Xenopus laevis rps15 Small ribosomal subunit protein uS19 [P20342]

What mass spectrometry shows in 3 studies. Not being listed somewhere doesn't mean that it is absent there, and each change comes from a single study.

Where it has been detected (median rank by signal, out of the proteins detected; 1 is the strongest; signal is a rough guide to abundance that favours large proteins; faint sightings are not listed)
  animal cap blastomeres: rank 250 of 740 (1 study)
  oocytes: rank 3200 of 5100 (1 study)

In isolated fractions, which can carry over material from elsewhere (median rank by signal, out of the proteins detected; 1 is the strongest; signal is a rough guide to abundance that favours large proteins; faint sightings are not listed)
  egg extract, sucrose gradient fraction: rank 70 of 2000 (1 study)